CL 18:1_18:1_18:2_18:2

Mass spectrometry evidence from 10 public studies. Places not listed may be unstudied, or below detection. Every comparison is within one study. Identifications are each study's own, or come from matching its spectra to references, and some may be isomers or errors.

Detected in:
• liver (Mus musculus) — 2 studies
• right ventricle (Ovis aries) — 2 studies
• 1771 cells (Canis lupus familiaris) — 1 study
• 17CM98 cells (Canis lupus familiaris) — 1 study
• Abram cells (Canis lupus familiaris) — 1 study
• Angus cells (Canis lupus familiaris) — 1 study
• Bliley cells (Canis lupus familiaris) — 1 study
• C2 cells (Canis lupus familiaris) — 1 study
• CML10C2 cells (Canis lupus familiaris) — 1 study
• CML6M cells (Canis lupus familiaris) — 1 study
• CMT12 cells (Canis lupus familiaris) — 1 study
• CMT27 cells (Canis lupus familiaris) — 1 study
• CTAC cells (Canis lupus familiaris) — 1 study
• Cindy-HSA cells (Canis lupus familiaris) — 1 study
• D17 cells (Canis lupus familiaris) — 1 study
• DH82 cells (Canis lupus familiaris) — 1 study
• Den-HSA cells (Canis lupus familiaris) — 1 study
• Gracie cells (Canis lupus familiaris) — 1 study
• HMPOS cells (Canis lupus familiaris) — 1 study
• Jones cells (Canis lupus familiaris) — 1 study
• Kinsey cells (Canis lupus familiaris) — 1 study
• McKinley cells (Canis lupus familiaris) — 1 study
• Moresco cells (Canis lupus familiaris) — 1 study
• Nike cells (Canis lupus familiaris) — 1 study
• OS24 cells (Canis lupus familiaris) — 1 study
• OSA8 cells (Canis lupus familiaris) — 1 study
• PARKS cells (Canis lupus familiaris) — 1 study
• SB cells (Canis lupus familiaris) — 1 study
• STSA-1 cells (Canis lupus familiaris) — 1 study
• Tyler1 cells (Canis lupus familiaris) — 1 study
• Tyler2 cells (Canis lupus familiaris) — 1 study
• Yamane cells (Canis lupus familiaris) — 1 study
• brown adipose tissue (Mus musculus) — 1 study
• ear skin (Mus musculus) — 1 study
• testis (Mus musculus) — 1 study
• lung airways (Mus musculus) — 1 study
• liver tumor (Mus musculus) — 1 study

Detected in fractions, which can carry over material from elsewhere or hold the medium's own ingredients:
• HEK293T cells, mitochondria (Homo sapiens) — 1 study
• frontal cortex, extracellular vesicles (Homo sapiens) — 1 study
• heart, mitochondria (Mus musculus) — 1 study